TG 46:2

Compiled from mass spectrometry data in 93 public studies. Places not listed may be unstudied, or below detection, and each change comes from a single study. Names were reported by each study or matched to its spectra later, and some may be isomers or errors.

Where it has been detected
- blood plasma (Homo sapiens)	18 studies
- blood serum (Homo sapiens)	7 studies
- liver (Mus musculus)	5 studies
- blood plasma (Mus musculus)	4 studies
- blood plasma (Rattus norvegicus)	4 studies
- subcutaneous adipose tissue (Homo sapiens)	3 studies
- feces (Homo sapiens)	3 studies
- sciatic nerve (Mus musculus)	3 studies
- cerebral cortex (Mus musculus)	3 studies
- breast cancer cell lines (Homo sapiens)	2 studies
- liver cancer cell lines (Homo sapiens)	2 studies
- prostate cancer cell lines (Homo sapiens)	2 studies
- stomach cancer cell lines (Homo sapiens)	2 studies
- urinary tract cancer cells (Homo sapiens)	2 studies
- visceral adipose tissue (Homo sapiens)	2 studies
- Huh-7 Lok cells (Homo sapiens)	2 studies
- liver (Homo sapiens)	2 studies
- basal ganglia (Mus musculus)	2 studies
- cerebellum (Mus musculus)	2 studies
- hippocampus (Mus musculus)	2 studies
- hypothalamus (Mus musculus)	2 studies
- medulla (Mus musculus)	2 studies
- midbrain (Mus musculus)	2 studies
- olfactory bulb (Mus musculus)	2 studies
- pons (Mus musculus)	2 studies
- thalamus (Mus musculus)	2 studies
- lung airways (Mus musculus)	2 studies
- heart (Mus musculus)	2 studies
- eggs (Aedes albopictus)	1 study
- duodenum (Canis lupus familiaris)	1 study
- ileum (Canis lupus familiaris)	1 study
- blood plasma (Canis lupus familiaris)	1 study
- head (Drosophila melanogaster)	1 study
- autonomic ganglia cancer cell lines (Homo sapiens)	1 study
- biliary tract cancer cell lines (Homo sapiens)	1 study
- bone cancer cell lines (Homo sapiens)	1 study
- central nervous system cancer cell lines (Homo sapiens)	1 study
- endometrium cancer cell lines (Homo sapiens)	1 study
- haematopoietic and lymphoid cancer cell lines (Homo sapiens)	1 study
- kidney cancer cell lines (Homo sapiens)	1 study
- large intestine cancer cell lines (Homo sapiens)	1 study
- lung cancer cell lines (Homo sapiens)	1 study
- esophagus cancer cell lines (Homo sapiens)	1 study
- ovary cancer cell lines (Homo sapiens)	1 study
- pancreas cancer cell lines (Homo sapiens)	1 study
- pleura cancer cell lines (Homo sapiens)	1 study
- salivary gland cancer cell lines (Homo sapiens)	1 study
- skin cancer cell lines (Homo sapiens)	1 study
- soft tissue cancer cell lines (Homo sapiens)	1 study
- thyroid cancer cells (Homo sapiens)	1 study
- upper aerodigestive tract cancer cell lines (Homo sapiens)	1 study
- MDA-MB-468 cells (Homo sapiens)	1 study
- adipocytes (Homo sapiens)	1 study
- urine (Homo sapiens)	1 study
- dried blood spots (Homo sapiens)	1 study
- Huh7 cells (Homo sapiens)	1 study
- GSC 8-11 cells (Homo sapiens)	1 study
- pancreatic cyst fluid (Homo sapiens)	1 study
- skeletal muscle (Homo sapiens)	1 study
- muscle (Homo sapiens)	1 study
- AML cell lines (Homo sapiens)	1 study
- CML cell lines (Homo sapiens)	1 study
- Ewing sarcoma cell lines (Homo sapiens)	1 study
- T-cell lymphoma cell lines (Homo sapiens)	1 study
- bile duct cancer cell lines (Homo sapiens)	1 study
- colorectal cancer cell lines (Homo sapiens)	1 study
- endometrial cancer cell lines (Homo sapiens)	1 study
- esophageal cancer cell lines (Homo sapiens)	1 study
- other leukemia cell lines (Homo sapiens)	1 study
- NSCLC cell lines (Homo sapiens)	1 study
- small cell lung cancer cells (Homo sapiens)	1 study
- diffuse large B-cell lymphoma cell lines (Homo sapiens)	1 study
- melanoma cell lines (Homo sapiens)	1 study
- mesothelioma cell lines (Homo sapiens)	1 study
- neuroblastoma cell lines (Homo sapiens)	1 study
- ovarian cancer cell lines (Homo sapiens)	1 study
- soft tissue sarcoma cells (Homo sapiens)	1 study
- upper aerodigestive cancer cells (Homo sapiens)	1 study
- K562 cells (Homo sapiens)	1 study
- tongue (Homo sapiens)	1 study
- prostate (Homo sapiens)	1 study
- 22Rv1 cells (Homo sapiens)	1 study
- hepatocytes (Homo sapiens)	1 study
- HCT116 cells (Homo sapiens)	1 study
- intestinal lumen (Homo sapiens)	1 study
- stool (Homo sapiens)	1 study
- HEK293T cells (Homo sapiens)	1 study
- thyroid (Homo sapiens)	1 study
- aortic valve (Homo sapiens)	1 study
- frontal cortex (Homo sapiens)	1 study
- vitreous humor (Homo sapiens)	1 study
- Hep3B cells (Homo sapiens)	1 study
- distal small intestine (Mus musculus)	1 study
- dorsal root ganglion (Mus musculus)	1 study
- retina (Mus musculus)	1 study
- macrophages (Mus musculus)	1 study
- skeletal muscle (Mus musculus)	1 study
- cecum (Mus musculus)	1 study
- cecum (Mus musculus with Bacteroides thetaiotaomicron)	1 study
- kidney (Mus musculus)	1 study
- ear skin (Mus musculus)	1 study
- blood serum (Mus musculus)	1 study
- inguinal adipose tissue (Mus musculus)	1 study
- perigonadal adipose tissue (Mus musculus)	1 study
- MC38 tumor (Mus musculus)	1 study
- visceral adipose tissue (Mus musculus)	1 study
- feces (Mus musculus)	1 study
- CD4+ T cells (Mus musculus)	1 study
- portal vein plasma (Mus musculus)	1 study
- cecal contents (Mus musculus)	1 study
- leaf (Ocimum basilicum)	1 study
- supraspinatus muscle (Rattus norvegicus)	1 study
- distal colon (Rattus norvegicus)	1 study
- colon (Rattus norvegicus)	1 study
- intestinal neoplasm (Rattus norvegicus)	1 study
- blood serum (Rattus norvegicus)	1 study
- gastrocnemius muscle (Rattus norvegicus)	1 study
- heart (Rattus norvegicus)	1 study
- kidney (Rattus norvegicus)	1 study
- lung (Rattus norvegicus)	1 study
- liver (Rattus norvegicus)	1 study
- fruit (Solanum lycopersicum)	1 study
- feces (microbial community with Homo sapiens)	1 study

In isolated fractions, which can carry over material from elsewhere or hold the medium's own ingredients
- culture medium (Homo sapiens)	1 study
- frontal cortex, extracellular vesicles (Homo sapiens)	1 study
- endothelial cells, extracellular vesicles (Mus musculus)	1 study
- cultured cells, culture medium (Veillonella parvula)	1 study

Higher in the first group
- 2 h after GLA-rich meal vs fasting baseline, in blood plasma of healthy adults in a meal-challenge crossover study: 13× (n=22)
- 2 h after control fat meal vs fasting baseline, in blood plasma of healthy adults in a meal-challenge crossover study: 14× (n=20)
- 2 h vs 0 h after a control-fat meal, in blood plasma of healthy adult volunteers: 12× (n=20)
- 4 h vs 0 h after a control-fat meal, in blood plasma of healthy adult volunteers: 9× (n=20)
- 2 h vs 0 h after a gamma-linolenic acid (borage oil) meal, in blood plasma of healthy adult volunteers: 12× (n=22)
- 4 h vs 0 h after a gamma-linolenic acid (borage oil) meal, in blood plasma of healthy adult volunteers: 8.7× (n=22)
- 2 h after control fat meal vs before the meal, in blood plasma of healthy adults: 11× (n=20)
- 4 h after control fat meal vs before the meal, in blood plasma of healthy adults: 8× (n=20)
- 2 h after GLA-rich borage oil meal vs before the meal, in blood plasma of healthy adults: 10× (n=22)
- 4 h after GLA-rich borage oil meal vs before the meal, in blood plasma of healthy adults: 7.2× (n=22)
- 2 h vs 0 h after control fat meal, in blood plasma of healthy adults: 13× (n=20)
- 4 h vs 0 h after control fat meal, in blood plasma of healthy adults: 9.6× (n=20)
- 2 h vs 0 h after gamma-linolenic acid fat meal, in blood plasma of healthy adults: 14× (n=22)
- 4 h vs 0 h after gamma-linolenic acid fat meal, in blood plasma of healthy adults: 9× (n=22)
- 2 h vs 0 h after a control fat meal, in blood plasma of healthy adults: 17× (n=20)
- 4 h vs 0 h after a control fat meal, in blood plasma of healthy adults: 13× (n=20)
- 2 h vs 0 h after a gamma-linolenic acid-rich fat meal, in blood plasma of healthy adults: 14× (n=22)
- 4 h vs 0 h after a gamma-linolenic acid-rich fat meal, in blood plasma of healthy adults: 8.6× (n=22)
- 4 h after GLA fat meal vs baseline, in blood plasma of healthy adult volunteers: 8× (n=22)
- 2 h after control fat meal vs baseline, in blood plasma of healthy adult volunteers: 12× (n=20)
- 4 h after control fat meal vs baseline, in blood plasma of healthy adult volunteers: 9× (n=20)
- 2 h vs 0 h after control fat meal, in blood plasma of healthy adult humans: 18× (n=20)
- 4 h vs 0 h after control fat meal, in blood plasma of healthy adult humans: 13× (n=20)
- 2 h vs 0 h after gamma-linolenic acid fat meal, in blood plasma of healthy adult humans: 14× (n=22)
- 4 h vs 0 h after gamma-linolenic acid fat meal, in blood plasma of healthy adult humans: 11× (n=22)
- 2 h after control fat meal vs before the meal, in blood plasma of healthy adults: 16× (n=20)
- 4 h after control fat meal vs before the meal, in blood plasma of healthy adults: 12× (n=20)
- 2 h after GLA-rich borage oil meal vs before the meal, in blood plasma of healthy adults: 18× (n=22)
- 4 h after GLA-rich borage oil meal vs before the meal, in blood plasma of healthy adults: 12× (n=22)
- 4 h after control fat meal vs before the meal, in blood plasma of healthy adults: 9.2× (n=20)
- 4 h after gamma-linolenic acid (borage oil) meal vs before the meal, in blood plasma of healthy adults: 9× (n=22)
- enteral nutrition diet vs omnivore diet, day 5, in blood plasma of healthy adult volunteers: 5.6× (n=9)
- after meal vs before meal, high-fat diet, in blood plasma of rats fed a high-fat diet: 3× (n=10)
- diabetes vs non-diabetic controls, in serum from older men: 2.7× (n=5)
- Th17 conditions vs no added cytokines, wild type, in in vitro differentiated CD4+ T cells from wild-type C57BL/6 mice: 2.3× (n=3)
- diabetes vs non-diabetic controls, in dried blood spots from older men: 3× (n=5)
- exclusive enteral nutrition diet vs omnivore diet, in stool of healthy adult volunteers: 5.1× (n=10)
- outer layer of 3D spheroid vs 2D monolayer, in human HCT 116 colon carcinoma cells: 7× (n=4)
- fatty acid-enriched medium vs untreated, in cultured primary human hepatocytes: 2.1× (n=4)
- maternal high-fat diet vs maternal control diet, offspring on control diet, in liver of adult male C57BL/6 mice: 3.9× (n=5)
- ozone vs filtered air, saline-sensitized, in microdissected lung airways of adult male BALB/c mice: 1.9× (n=8)
- 10 days after rotator cuff tear vs before tear, in left supraspinatus muscle of rats: 6.2× (n=5)
- 30 days after rotator cuff tear vs before tear, in left supraspinatus muscle of rats: 7.2× (n=5)
- 60 days after rotator cuff tear vs before tear, in left supraspinatus muscle of rats: 17× (n=5)
- obese vs lean, visceral depot, in visceral white adipose tissue pools from humans: 1.9× (n=3)

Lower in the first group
- 1 month vs baseline on the Ornish diet, in plasma of obese postmenopausal breast cancer survivors on the Ornish diet weight-loss program: 2.9× (n=10)
- 6 months vs baseline on the Ornish diet, in plasma of obese postmenopausal breast cancer survivors on the Ornish diet weight-loss program: 3.2× (n=10)
- 1 month vs baseline on the South Beach diet, in plasma of obese postmenopausal breast cancer survivors on the South Beach diet weight-loss program: 2.9× (n=10)
- high-fat diet vs control diet, at 16 weeks, in blood plasma of male C57BL/6 mice: 4.6× (n=10)
- high-fat diet vs control diet, at 24 weeks, in blood plasma of male C57BL/6 mice: 2.2× (n=8)
- high-fat diet vs low-fat control diet, before meal, in blood plasma of rats fed a high-fat diet vs blood plasma of rats fed a low-fat control diet: 2.4× (n=10)
- repeated closed-head impacts vs sham, 4 h after, in serum of adult male and female Sprague-Dawley rats: 2.2× (n=11)
- fasted vs fed in TgL mice after tamoxifen, in serum of adult mice: 3.4× (n=4)
- fish oil vs control, in colon of rats: 2.5× (n=3)
- fish oil vs no fish oil, both with AOM, in colon of rats: 2.2× (n=3)
- diet reversal to 10% fat vs continued high-fat diet, at 24 weeks, in dorsal root ganglia of male C57BL/6 mice: 1.9× (n=10)
- Spade vs wild type at 10 weeks, in ear skin of mice at 10 weeks of age: 2.8× (n=3)
- house dust mite sensitization vs saline, filtered air, in microdissected lung airways of adult male BALB/c mice: 1.8× (n=8)